Title: Uncharacterized protein (PA0926), Pseudomonas aeruginosa [Q9I531]

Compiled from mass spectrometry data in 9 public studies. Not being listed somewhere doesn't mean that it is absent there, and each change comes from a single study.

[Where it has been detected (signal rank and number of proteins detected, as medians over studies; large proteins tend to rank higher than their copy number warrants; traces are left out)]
- cultured cells (Pseudomonas aeruginosa with Pseudomonas phage WCHPA-P1) — rank 870 of 3400 (1 study)
- cultured cells — rank 1500 of 3300 (7 studies, 870 to 1700)
- cultured cells (Pseudomonas aeruginosa with Pseudomonas phage phiKZ) — rank 1700 of 3000 (2 studies, 1500 to 1900)
- intracellular in epithelial cells (Pseudomonas aeruginosa with Homo sapiens) — rank 2700 of 4200 (1 study)

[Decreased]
- oxaborole-resistant mutant 11 vs wild type, in Pseudomonas aeruginosa cultured in LB medium to early stationary phase: 1.9× (n=4)